## Galectin-2 (LGALS2) in Homo sapiens

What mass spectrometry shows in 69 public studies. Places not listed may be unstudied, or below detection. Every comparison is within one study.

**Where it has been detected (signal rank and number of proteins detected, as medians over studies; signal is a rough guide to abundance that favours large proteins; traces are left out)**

• Caco-2 cells; no. 680 of 4500 (5 studies, 160 to 3300)
• exocrine pancreas; no. 810 of 5800 (2 studies, 650 to 970)
• exocrine pancreas parenchyma; no. 950 of 5900 (1 study)
• kidney tubulointerstitium; no. 1100 of 6800 (1 study)
• bile duct; no. 400 of 880 (1 study)
• pancreas; no. 920 of 3600 (6 studies, 730 to 1400)
• ileum; no. 940 of 3500 (1 study)
• colon organoids; no. 1500 of 6800 (1 study)
• Huh7 cells (Homo sapiens with Severe acute respiratory syndrome coronavirus 2); no. 1200 of 4200 (1 study)
• ileal surface epithelium; no. 600 of 1100 (1 study)
• pancreatic islets; no. 1500 of 4700 (3 studies, 970 to 3700)
• Caco-2 cells (Homo sapiens with Severe acute respiratory syndrome coronavirus 2); no. 1700 of 5100 (4 studies, 640 to 3400)
• colon mucosa; no. 1700 of 4900 (1 study)
• AsPC-1 cells; no. 1600 of 4000 (3 studies, 620 to 1700)
• kidney cortex; no. 1800 of 4600 (2 studies, 1600 to 1900)
• pancreatic tumor; no. 2500 of 8200 (2 studies, 2200 to 2700)
• jejunal mucosa; no. 2200 of 6400 (1 study)
• kidney; no. 1600 of 3200 (5 studies, 1200 to 2100)
• choroid plexus organoids; no. 2300 of 6300 (1 study)
• kidney organoids; no. 2000 of 4200 (1 study)
• stem cell-derived islets; no. 2200 of 4700 (1 study)
• colon; no. 2300 of 4400 (3 studies, 1900 to 2800)
• pancreatic stroma; no. 2600 of 5300 (1 study)
• colon goblet cells; no. 3000 of 6800 (1 study)
• VL-17A cells; no. 3100 of 6100 (1 study)
• Huh7 cells (Homo sapiens with SARS coronavirus); no. 3200 of 6500 (1 study)
• peripheral blood mononuclear cells; no. 3300 of 6300 (2 studies, 2800 to 3800)
• HepG2 cells; no. 4000 of 7500 (10 studies, middle half 3000 to 4400)
• Huh7 cells (Homo sapiens with MERS coronavirus); no. 3900 of 6900 (1 study)
• jejunal enterocytes; no. 3800 of 6200 (1 study)
• colorectal tumor; no. 5000 of 10000 (1 study)
• Calu-3 cells; no. 4900 of 7400 (1 study)
• Calu-3 cells (Homo sapiens with Severe acute respiratory syndrome coronavirus 2); no. 5000 of 7400 (1 study)
• Huh7 cells; no. 5500 of 8200 (3 studies, 3600 to 6100)

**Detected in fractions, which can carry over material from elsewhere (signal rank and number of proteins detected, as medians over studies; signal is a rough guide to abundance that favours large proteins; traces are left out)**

• amniotic fluid, extracellular vesicles; no. 1200 of 4100 (2 studies, 920 to 1400)

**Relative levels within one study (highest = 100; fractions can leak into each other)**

• kidney cancer cell lines 100, pleura cancer cell lines 14, thyroid cancer cells 11
• HuH-6 cells 100, HepG2 cells 12, Huh7 cells 4
• AsPC-1 cells 100
• Huh-6 cells 100, HepG2 cells 12, Huh7 cells 4

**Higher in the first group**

• gefitinib-resistant HCC827/GR vs parental HCC827 [human HCC827 lung adenocarcinoma cells]: quantified only in GR resistant (n=3)
• basal-out suspension culture vs Matrigel culture, both in differentiation medium for 6 days [human jejunal enteroids derived from adult stem cells]: quantified only in Basal-out enteroids (n=4)
• apical-out suspension culture vs Matrigel culture, both in differentiation medium for 6 days [human jejunal enteroids derived from adult stem cells]: quantified only in Apical-out enteroids (n=4)
• day 18 vs day 14 of differentiation [iPSC-derived human kidney organoids, cellular fraction]: quantified only in day 18 (n=3)

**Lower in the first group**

• bleomycin (60 ug/mL, 72 h) vs DMSO control [human A549 lung adenocarcinoma cells]: quantified only in DMSO control (n=5)
• ancestral SARS-CoV-2 (7 days) vs UV-inactivated ancestral virus [human Calu-3 lung adenocarcinoma cells]: 1.5x (n=3)
• ancestral SARS-CoV-2 (7 days) vs not infected [human Calu-3 lung adenocarcinoma cells]: 1.5x (n=3)
• alpha variant SARS-CoV-2 (7 days) vs not infected [human Calu-3 lung adenocarcinoma cells]: 1.7x (n=3)
• colorectal cancer tumor vs adjacent normal tissue [colon tissue from colorectal cancer patients]: 3.4x (n=45)
• neoplastic parenchyma vs histologically healthy acinar parenchyma [microdissected parenchymal regions of pancreas from pancreatic ductal adenocarcinoma patients]: 6x (n=9)
• HNF4A DNA-binding domain deletion vs wild type, at day 9 [hepatic progenitor cells (day 9 of differentiation) derived from human embryonic stem cells]: quantified only in Day 9 WT (n=4)
• diclofenac plus interleukin-6 vs interleukin-6 alone [human HepG2 hepatoma cells]: 1.8x (n=3)
• acetaminophen vs DMSO vehicle [human HepG2 hepatoma cells]: 1.8x (n=3)
• PRMT6 knockout vs none, both in JMJD5 knockout cells [human HepG2 cells]: 1.6x (n=3)
• ulcer edge vs paired non-involved tissue [ileal biopsies from patients with Crohn's disease]: 1.8x (n=8)
• chromophobe renal cell carcinoma tumour vs adjacent healthy kidney tissue [adjacent non-tumour kidney tissue from patients with chromophobe renal cell carcinoma]: quantified only in healthy kidney (n=10)
• day 34 vs day 22 of differentiation [kidney organoids differentiated from human induced pluripotent stem cells]: 10x (n=3)
• acinar cell carcinoma vs normal [formalin-fixed paraffin-embedded pancreas tissue from people]: 4.3x (n=9)
• pancreatic ductal adenocarcinoma vs normal [formalin-fixed paraffin-embedded pancreas tissue from people]: quantified only in normal (n=9)
• 100 mM ethanol for 48 h vs untreated [human VL-17A cells (HepG2 derivative overexpressing alcohol dehydrogenase and CYP2E1)]: 3x (n=5)

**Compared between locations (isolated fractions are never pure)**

• ductal organoids vs exocrine tissue [Homo sapiens]: quantified only in Exocrine tissue (n=2)
• islets vs exocrine tissue, non-pregnant [Homo sapiens]: 4.2x lower (n=6)